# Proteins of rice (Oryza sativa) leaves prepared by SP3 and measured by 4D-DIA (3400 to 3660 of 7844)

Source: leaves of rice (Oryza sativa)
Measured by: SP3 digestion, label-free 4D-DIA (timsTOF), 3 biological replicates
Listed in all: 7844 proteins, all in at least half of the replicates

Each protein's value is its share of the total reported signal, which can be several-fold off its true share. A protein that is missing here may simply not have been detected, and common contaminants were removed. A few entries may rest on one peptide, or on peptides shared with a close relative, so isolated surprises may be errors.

AOX1A Ubiquinol oxidase 1a, mitochondrial [O82807]; 41 ppm
4CL1 4-coumarate--CoA ligase 1 [P17814]; 41 ppm
ELP3 Elongator complex protein 3 [Q7X7L3]; 41 ppm
Os01g0500900 Tyrosine--tRNA ligase [A0A0P0V2Y9]; 41 ppm
Os06g0116800 GFA2 [A0A0P0WRM5]; 41 ppm
OJ1136_D11.103 Centromere/microtubule binding protein [A3BMK8]; 41 ppm
Os05g0401200 Os05g0401200 protein [A0A0P0WMB8]; 41 ppm
OsJ_35956 Hydrolase [A3CGY5]; 41 ppm
OsJ_24005 Clu domain-containing protein [B9FWW9]; 41 ppm
OsJ_35675 Rubisco LSMT substrate-binding domain-containing protein [A3CG62]; 41 ppm
OsJ_34549 RRM domain-containing protein [A3CD54]; 41 ppm
Os05g0542600 Os05g0542600 protein [B9FLE7]; 41 ppm
Os07g0189800 Os07g0189800 protein [Q0D824]; 41 ppm
Os05g0108600 Cysteine proteinase CP1 [Q0DLC6]; 41 ppm
OsJ_05186 Eukaryotic translation initiation factor 3 subunit C [B9F272]; 41 ppm
OSJNBa0019D11.4 OSJNBa0019D11.4 protein [Q7X7Q3]; 41 ppm
OsJ_35287 TLDc domain-containing protein [A3CF48]; 41 ppm
OJ1008_D08.1 GDSL esterase/lipase [A0A0P0WJB8]; 41 ppm
G1L4 Protein G1-like4 [Q7XRS1]; 41 ppm
DER2 Derlin-2 [Q851X7]; 41 ppm
OsJ_13998 Uncharacterized protein [A3ARK4]; 41 ppm
P0679C12.49-1 Os01g0862200 protein [A0A8J8YQ90]; 41 ppm
OsJ_11135 Carboxypeptidase [A0A8J8XTK6]; 41 ppm
Os05g0399200 'putative endo-1,31,4-beta-D-glucanase [B9FPH5]; 41 ppm
Os10g0579300 NADH dehydrogenase [ubiquinone] 1 alpha subcomplex subunit 12 [Q0IVC2]; 41 ppm
Os06g0134800 Glycine cleavage T protein-like [Q0DEU1]; 41 ppm
Os08g0471900 Os08g0471900 protein [Q6Z9R0]; 41 ppm
OSJNBb0016H12.27 Vacuolar protein sorting-associated protein 51 homolog [Q10D76]; 41 ppm
OsJ_17070 Phosphoglycerate mutase-like protein AT74H [B9FH51]; 41 ppm
OSJNBa0032G11.15 Exoribonuclease [A3APN4]; 41 ppm
OsLKR/SDH Lysine ketoglutarate reductase/saccharopine dehydrogenase [E3WF37]; 41 ppm
OsJ_25387 BLE2 protein [A3BMW8]; 41 ppm
Os01g0889000 Signal recognition particle subunit SRP72 [A0A0P0VBH6]; 41 ppm
Os05g0577800 Os05g0577800 protein [A0A0P0WRG3]; 40 ppm
AGPL3 Glucose-1-phosphate adenylyltransferase large subunit 3, chloroplastic/amyloplastic [Q688T8]; 40 ppm
Os06g0470150 HGA4 [A0A0P0WWW6]; 40 ppm
Os01g0762400 Mitochondrial import inner membrane translocase subunit TIM50 [A0A0P0V8I5]; 40 ppm
DRB1 Double-stranded RNA-binding protein 1 [Q5N8Z0]; 40 ppm
OSK3 Serine/threonine protein kinase OSK3 [Q852Q0]; 40 ppm
REPA Cysteine endopeptidase RepA [Q7GDU7]; 40 ppm
Os04g0470100 OSJNBa0089K21.1 protein [B9FFM8]; 40 ppm
Os10g0512400 Os10g0512400 protein [Q0IWF8]; 40 ppm
CESA4 Cellulose synthase A catalytic subunit 4 [UDP-forming] [Q5JN63]; 40 ppm
Os02g0824700 V-type proton ATPase subunit F [A3AQK0]; 40 ppm
Os02g0276400 Os02g0276400 protein [A0A0P0VHG4]; 40 ppm
Os11g0546100 Os11g0546100 protein [Q0IS89]; 40 ppm
OSJNBa0088M06.6 non-specific serine/threonine protein kinase [Q6F2Q4]; 40 ppm
QS Quinolinate synthase, chloroplastic [Q2QTL0]; 40 ppm
Os12g0169400 Os12g0169400 protein [A0A5S6RBY1]; 40 ppm
P0680A05.8-1 Os02g0705400 protein [A0A0P0VNH4]; 40 ppm
OsJ_27378 Uncharacterized protein [A3BTA5]; 40 ppm
OSJNBa0042I09.17 Receptor-like serine/threonine-protein kinase [A3API9]; 40 ppm
Os02g0787300 Os02g0787300 protein [Q6K4Q0]; 40 ppm
Os02g0815800 Os02g0815800 protein [A0A0P0VR39]; 40 ppm
Os02g0296800 Os02g0296800 protein [A0A0P0VHV8]; 40 ppm
Os04g0436100 OSJNBa0006B20.3 protein [A0A0P0WAD4]; 40 ppm
SKP1 SKP1-like protein 1 [Q6PL11]; 40 ppm
OSJNBb0060M15.2 sulfate adenylyltransferase [Q7XQC9]; 40 ppm
Os04g0679100 Clathrin light chain 1 [Q7XKE9]; 40 ppm
OsJ_13844 Uncharacterized protein [A0A8J8YEK1]; 40 ppm
Os07g0664900 Os07g0664900 protein [A0A0P0XAP6]; 40 ppm
Os02g0208900 Os02g0208900 protein [B9F3Y9]; 40 ppm
Os05g0530701 Os05g0530701 protein [A0A0P0WPQ1]; 40 ppm
Os02g0471500 Probable protein phosphatase 2C 14 [Q6K6N7]; 40 ppm
Os04g0310500 Os04g0310500 protein [A0A8J8XGQ3]; 40 ppm
OSJNBa0030I14.6 Adhesion regulating molecule family [A0A0P0WR94]; 40 ppm
Os01g0186700 Os01g0186700 protein [A0A0P0UZ08]; 40 ppm
Os08g0422000 Glycine/D-amino acid oxidases-like [Q0J5M6]; 40 ppm
Os08g0566400 Os08g0566400 protein [A0A0P0XJI3]; 40 ppm
P0681H07.40 Large ribosomal subunit protein uL5m [Q67TM6]; 40 ppm
LOGL1 Probable cytokinin riboside 5'-monophosphate phosphoribohydrolase LOGL1 [Q8LR50]; 40 ppm
Os09g0471900 Os09g0471900 protein [A3BZT9]; 40 ppm
Os09g0294000 Aspartate kinase-homoserine dehydrogenase [A0A0P0XLW2]; 40 ppm
OsJ_08121 PDZ domain-containing protein [B9F2C1]; 40 ppm
Os04g0459900 Os04g0459900 protein [B7EBF9]; 40 ppm
Os06g0647400 Os06g0647400 protein [A0A0P0WZP6]; 40 ppm
OsJ_21706 EF-hand domain-containing protein [B9FTS9]; 40 ppm
Os12g0564600 Os12g0564600 protein [Q0IMK4]; 40 ppm
Os01g0513800 Ribosome production factor 2 homolog [Q9AWM9]; 40 ppm
Os05g0499500 Os05g0499500 protein [B7FA11]; 40 ppm
Os02g0608500 Ankyrin-kinase [A0A0P0VLJ1]; 40 ppm
OsJ_28259 PPIase cyclophilin-type domain-containing protein [A3BVP7]; 40 ppm
OsJ_16755 Prenylcysteine lyase domain-containing protein [A3AYZ1]; 40 ppm
Os08g0282000 Os08g0282000 protein [A0A0P0XDS4]; 40 ppm
GH3.6 Probable indole-3-acetic acid-amido synthetase GH3.6 [Q60EY1]; 40 ppm
OsJ_32235 Glutathione S-transferase [Q7G7G1]; 40 ppm
OSJNBb0027B08.19 Os03g0830200 protein [A3APB9]; 40 ppm
Os05g0573200 Isocitrate dehydrogenase [A0A0P0WR73]; 40 ppm
Os04g0517300 Os04g0517300 protein [A0A0P0WCG6]; 40 ppm
GRF11 Growth-regulating factor 11 [Q6AWX8]; 40 ppm
Os05g0578000 Peroxisomal membrane protein PEX14 [Q0DFP8]; 40 ppm
GRXS12 Monothiol glutaredoxin-S12, chloroplastic [Q2QX01]; 40 ppm
OJ1559_F09.109 Small ribosomal subunit protein uS8c [A3BHP2]; 40 ppm
Os05g0435800 Os05g0435800 protein [A0A0P0WMR6]; 40 ppm
OsJ_03027 Glycosylphosphatidylinositol anchor attachment 1-like [Q8LHE8]; 40 ppm
OsJ_26456 Strawberry notch AAA domain-containing protein [B9FZN3]; 40 ppm
NIA1 Nitrate reductase [NADH] 1 [P16081]; 40 ppm
Os03g0625900 U3 snoRNP-associated protein-like YAOH [Q75LV5]; 40 ppm
P0458H05.109 Os07g0540100 protein [A0A0P0X6V8]; 40 ppm
Os06g0589300 ABC family transporter [Q0DB99]; 40 ppm
Os01g0801600 Probable glycerol-3-phosphate dehydrogenase [NAD(+)] 2, cytosolic [Q8S2G5]; 40 ppm
Os04g0252200 Probable cleavage and polyadenylation specificity factor subunit 1 [Q7XWP1]; 40 ppm
CHLD Magnesium-chelatase subunit ChlD, chloroplastic [Q6ATS0]; 40 ppm
OsJ_17200 HECT-type E3 ubiquitin transferase [B9FHN3]; 40 ppm
Os06g0175900 Os06g0175900 protein [A0A0P0WTG5]; 40 ppm
OJ1003_F04.39-1 Exocyst subunit Exo70 family protein [Q0E109]; 40 ppm
Os01g0861700 Os01g0861700 protein [A2ZZT5]; 40 ppm
RAC3 Rac-like GTP-binding protein 3 [Q6Z808]; 40 ppm
OsJ_17774 Glycoside hydrolase family 5 domain-containing protein [B9FJL4]; 40 ppm
HAK14 Probable potassium transporter 14 [Q69RI8]; 40 ppm
Os06g0175500 Os06g0175500 protein [A0A0N7KLM2]; 40 ppm
Os02g0525600 Os02g0525600 protein [A0A0P0VJT5]; 40 ppm
Os12g0137700 Sulfotransferase [A3CES5]; 40 ppm
OsJ_09447 RNA-binding S4 domain-containing protein [B9FBD7]; 39 ppm
OsJ_01975 LrgB-like family protein, expressed [B9EX61]; 39 ppm
ARP2 Actin-related protein 2 [Q6Z256]; 39 ppm
Os10g0574800 Os10g0574800 protein [A0A5S6R6T0]; 39 ppm
Os02g0267000 signal peptidase I [A0A0P0VHA2]; 39 ppm
Os03g0278900 Os03g0278900 protein [Q0DSZ4]; 39 ppm
MYC2 Transcription factor MYC2 [Q336P5]; 39 ppm
Os08g0513600 Os08g0513600 protein [Q6Z8M9]; 39 ppm
Os06g0141100 NAD(+) diphosphatase [Q0DEQ2]; 39 ppm
Os05g0445500 Os05g0445500 protein [B7F7A3]; 39 ppm
OsJ_33101 t-SNARE coiled-coil homology domain-containing protein [A0A8J8Y5J1]; 39 ppm
LOC_Os11g17610 ATP-dependent (S)-NAD(P)H-hydrate dehydratase [A0A0P0Y130]; 39 ppm
OsJ_10603 GPN-loop GTPase [B9F838]; 39 ppm
OSJNBb0031B09.22 lycopene beta-cyclase [A0A0P0VFV0]; 39 ppm
Os09g0362500 Aminopeptidase M1-C [Q0J2B5]; 39 ppm
RPL2 Large ribosomal subunit protein uL2m [P92812]; 39 ppm
Os01g0575500 Os01g0575500 protein [A0A0P0V4C5]; 39 ppm
IPK1 Inositol-pentakisphosphate 2-kinase IPK1 [Q7XQZ6]; 39 ppm
Os06g0714100 NADH dehydrogenase [ubiquinone] 1 beta subcomplex subunit 9 [A0A0P0X117]; 39 ppm
Os12g0536000 Os12g0536000 protein [A0A0N7KU54]; 39 ppm
Os06g0604500 Os06g0604500 protein [A0A0P0WYL3]; 39 ppm
OsJ_27736 Histidine kinase/HSP90-like ATPase domain-containing protein [B9G1I1]; 39 ppm
SSI2 Stearoyl-[acyl-carrier-protein] 9-desaturase 2, chloroplastic [Q8S059]; 39 ppm
LAC3 Laccase-3 [Q941X2]; 39 ppm
Os01g0757500 Calcyclin-binding protein [A0A8J8XK77]; 39 ppm
Os03g0124900 Os03g0124900 protein [A0A8J8Y4W1]; 39 ppm
OSJNBb0002J11.18 OSJNBb0002J11.18 protein [Q7F947]; 39 ppm
P0486F07.32-2 SET-domain transcriptional regulator-like protein [A3BQM0]; 39 ppm
Os07g0198300 Lipid transfer protein-like [A0A0P0X399]; 39 ppm
Os01g0689900 Os01g0689900 protein [A0A0P0V6X0]; 39 ppm
Os12g0514900 Os12g0514900 protein [Q0IN12]; 39 ppm
OsJ_15774 tRNA pseudouridine(55) synthase [A0A8J8Y1A6]; 39 ppm
OsJ_00368 E3 ubiquitin-protein ligase [B9ESV3]; 39 ppm
OSJNBa0027N19.4 'putative 6-phosphofructo-2-kinase / fructose-2, 6-bisphosphate 2-phosphatase [B9FHQ0]; 39 ppm
OsJ_26564 glycerol-1-phosphatase [B9FZT5]; 39 ppm
OsJ_32041 AB hydrolase-1 domain-containing protein [A3C655]; 39 ppm
Os07g0212200 Os07g0212200 protein [A0A0P0X3J8]; 39 ppm
OSJNBb0062D12.129-2 MAP4 kinase [A0A0P0X636]; 39 ppm
Os08g0266600 Nucleoporin Nup43 [A0A0P0XEL0]; 39 ppm
Os06g0254700 Calcium binding protein [A0A0P0WVC1]; 39 ppm
Os03g0367900 Os03g0367900 protein [Q0DRN9]; 39 ppm
Os10g0479700 Os10g0479700 protein [B9G6A1]; 39 ppm
OsJ_25048 Uncharacterized protein [B9FYB5]; 39 ppm
Os12g0175700 Transmembrane 9 superfamily member [A0A8J8XJL9]; 39 ppm
Os04g0321700 OSJNBb0062H02.3 protein [B9FEF2]; 39 ppm
SYP121 Syntaxin-121 [Q6F3B4]; 39 ppm
OsJ_24339 Peptide-N(4)-(N-acetyl-beta-glucosaminyl)asparagine amidase [B9FXD4]; 39 ppm
Os02g0799300 Os02g0799300 protein [A0A0N7KG95]; 39 ppm
Os04g0678200 OSJNBa0064G10.22 protein [A3AYN2]; 39 ppm
Os04g0607000 OSJNBa0035M09.17 protein [A0A0P0WEI8]; 39 ppm
OSJNBa0069P02.11-1 Trafficking protein particle complex 6B [A0A0P0XKB2]; 39 ppm
Os07g0523300 Os07g0523300 protein [C7J514]; 39 ppm
Os02g0708400 Kinesin light chain [B9F215]; 39 ppm
Os06g0724900 EDR1-like [B9FQY9]; 39 ppm
Os05g0272900 Endoplasmic reticulum transmembrane protein [Q0DJJ2]; 39 ppm
SAPK4 Serine/threonine-protein kinase SAPK4 [Q5N942]; 39 ppm
GYRB DNA gyrase subunit B, chloroplastic/mitochondrial [Q5NBJ3]; 39 ppm
Os01g0297200 AAA-type ATPase-like [A0A9K3Y708]; 39 ppm
Os05g0402850 Os05g0402850 protein [C7J2Z3]; 39 ppm
Os03g0390700 Os03g0390700 protein [B9F8T5]; 39 ppm
Os02g0812400 Translation initiation factor eIF2B subunit epsilon [A0A0P0VRG0]; 39 ppm
Cht9 Chitinase 9 [Q688M5]; 39 ppm
Os12g0639200 Os12g0639200 protein [Q0ILK9]; 39 ppm
OSJNBa0047E24.19 Expressed protein [Q0DNI5]; 39 ppm
OJ1353_F08.16-1 aminocyclopropanecarboxylate oxidase [A3ABS9]; 39 ppm
Os01g0208700 phosphoenolpyruvate carboxylase [A0A0P0V025]; 39 ppm
SERR Serine racemase [Q7XSN8]; 39 ppm
Os09g0370200 Os09g0370200 protein [A3BY59]; 39 ppm
OsJ_07374 tyrosine--tRNA ligase [B9F0V7]; 38 ppm
CSLF6 Probable mixed-linked glucan synthase 6 [Q84UP7]; 38 ppm
OsJ_29732 Histidine kinase/HSP90-like ATPase domain-containing protein [B9G449]; 38 ppm
Os01g0317800 Os01g0317800 protein [A0A8J8XTE1]; 38 ppm
OSJNBa0073J19.41-1 non-specific serine/threonine protein kinase [A0A0P0XB65]; 38 ppm
Os04g0578700 Os04g0578700 protein [A0A0P0WDR2]; 38 ppm
OsJ_22867 Casein kinase II subunit alpha [A3BFZ0]; 38 ppm
Os08g0430200 Ubiquitin receptor RAD23 [A3BTC8]; 38 ppm
OSJNBa0073G17.1 WD repeat protein [A0A0P0VHV3]; 38 ppm
Os06g0220500 Glycosyltransferase [A0A0N7KLS4]; 38 ppm
MTP4 Metal tolerance protein 4 [Q10PP8]; 38 ppm
OsJ_20460 25.3 kDa vesicle transport protein [B9FRZ8]; 38 ppm
OsJ_16530 Uncharacterized protein [A0A8J8XN53]; 38 ppm
Os03g0129900 NADH dehydrogenase [ubiquinone] 1 beta subcomplex subunit 7 [A0A8J8YQU3]; 38 ppm
LOC_Os11g06440 CAA303718.1 protein [A0A0N7KSH3]; 38 ppm
OsJ_30844 Maspardin [B9G7Q0]; 38 ppm
OsJ_35798 Coilin tudor domain-containing protein [B9GCQ5]; 38 ppm
RCN1 ABC transporter G family member 5 [Q8H8V7]; 38 ppm
Os02g0530100 Os02g0530100 protein [A0A0P0VJT6]; 38 ppm
Os01g0874900 glycine hydroxymethyltransferase [A0A0P0VB62]; 38 ppm
Os03g0194100 Os03g0194100 protein [A3AF23]; 38 ppm
Os01g0931000 Os01g0931000 protein [A0A8J8YQA5]; 38 ppm
Os03g0760600 Os03g0760600 protein [B9F5T9]; 38 ppm
Os02g0669000 Os02g0669000 protein [B9F1K0]; 38 ppm
Os02g0591800 Brix domain-containing protein [A0A0P0VLA2]; 38 ppm
OSJNBa0032G11.28 4-coumarate--CoA ligase [B9F7K3]; 38 ppm
OsJ_04843 RING-type domain-containing protein [B9EWK5]; 38 ppm
Os02g0228300 CLAVATA1 receptor kinase [A3A4S3]; 38 ppm
Os04g0606800 OSJNBa0035M09.15 protein [A3AX75]; 38 ppm
Os03g0709000 Os03g0709000 protein [A0A8J8XNB2]; 38 ppm
ABCG42 ABC transporter G family member 42 [Q5Z9S8]; 38 ppm
Os06g0129400 SPX domain-containing membrane protein Os06g0129400 [Q658H5]; 38 ppm
Os02g0235900 Os02g0235900 protein [A0A0P0VGV3]; 38 ppm
OLE18 Oleosin 18 kDa [Q10EK7]; 38 ppm
OsJ_06714 Importin N-terminal domain-containing protein [B9EZZ2]; 38 ppm
Os01g0242600 C2 domain-containing protein-like [A0A0P0V0H2]; 38 ppm
Os03g0439500 Os03g0439500 protein [A0A5S6R7Z2]; 38 ppm
Os01g0681200 Long-chain-fatty-acid--CoA ligase [A0A0P0V6M8]; 38 ppm
Os01g0951500 Os01g0951500 protein [A0A0P0VD09]; 38 ppm
Os01g0613300 Os01g0613300 protein [A0A0P0V577]; 38 ppm
Os05g0556400 Os05g0556400 protein [Q0DG29]; 38 ppm
Os04g0182200 OSJNBa0027O01.11 protein [Q7F9U7]; 38 ppm
Os10g0497100 1-acyl-sn-glycerol-3-phosphate acyltransferase [Q0IWP4]; 38 ppm
Os06g0178100 Iron/ascorbate-dependent oxidoreductase [A3B8Y1]; 38 ppm
HRD3 ERAD-associated E3 ubiquitin-protein ligase component HRD3 [Q10NT7]; 38 ppm
P0473H04.3-1 fructose-bisphosphatase [A0A0P0X080]; 38 ppm
B1386G10.20 Peroxidase [Q5U1L5]; 38 ppm
P0460C04.33-1 V-type proton ATPase subunit a [A0A9K3Y6W9]; 38 ppm
CSLA1 Glucomannan 4-beta-mannosyltransferase 1 [Q7PC76]; 38 ppm
Os06g0264300 Ubiquitin receptor RAD23 [A3BAG6]; 38 ppm
Os02g0569900 Cyt-P450 monooxygenase [A3A869]; 38 ppm
OJ1523_A02.4 Polyketide synthase [B9F9L1]; 38 ppm
P0666G10.103 MtN19 [B9EYH3]; 38 ppm
Os01g0266000 Os01g0266000 protein [A0A0P0V0Q4]; 38 ppm
Os02g0828500 Os02g0828500 protein [Q0DW73]; 38 ppm
OsJ_10125 Filament-like plant protein 4 [B9F6R7]; 38 ppm
CAD8B Probable cinnamyl alcohol dehydrogenase 8B [Q6ERW9]; 38 ppm
Os03g0381300 Co-chaperone protein p23 [A0A0P0VYX4]; 38 ppm
Os01g0604700 Os01g0604700 protein [A0A0N7KDA3]; 38 ppm
Os02g0789600 Dem protein [A0A0P0VQH2]; 38 ppm
OsJ_20331 Nodulin-like domain-containing protein [B9FRU1]; 38 ppm
Os07g0237100 Os07g0237100 protein [Q7XHQ6]; 38 ppm
Os04g0244400 Prostaglandin E synthase 2 [B9FE29]; 38 ppm
Os05g0548100 Os05g0548100 protein [A0A0P0WQH2]; 38 ppm
OJ1714_H10.153 Os07g0162600 protein [A0A0N7KMZ3]; 38 ppm
ASB2 Anthranilate synthase beta subunit 2, chloroplastic [Q764B9]; 38 ppm
Os12g0174700 Dirigent protein [A0A9K3Y720]; 38 ppm
Os07g0200000 Os07g0200000 protein [A0A0P0X391]; 38 ppm
TGA2.3 Transcription factor TGA2.3 [Q0JNL3]; 38 ppm
Os05g0592100 ATP-dependent Clp protease proteolytic subunit [A0A0P0WRR2]; 38 ppm
Os02g0152200 Os02g0152200 protein [A3A379]; 38 ppm
Os03g0610800 Serpin-ZXB [Q10GX0]; 38 ppm
Os05g0378900 Conserved oligomeric Golgi complex subunit 5 [B9FHT9]; 38 ppm
ASMT1 Acetylserotonin O-methyltransferase 1 [Q6EPG8]; 38 ppm
Os07g0633100 Os07g0633100 protein [B9FUE8]; 38 ppm
Os08g0155100 27k vesicle-associated membrane protein-associated protein [A0A0P0XC66]; 38 ppm
OsJ_28778 Uncharacterized protein [B9G2R4]; 38 ppm
Os07g0516050 Os07g0516050 protein [Q8H4C0]; 37 ppm
Os04g0497000 OSJNBa0067K08.13 protein [A3AV92]; 37 ppm
Os03g0395300 Myosin heavy chain-like [A0A0P0VYE9]; 37 ppm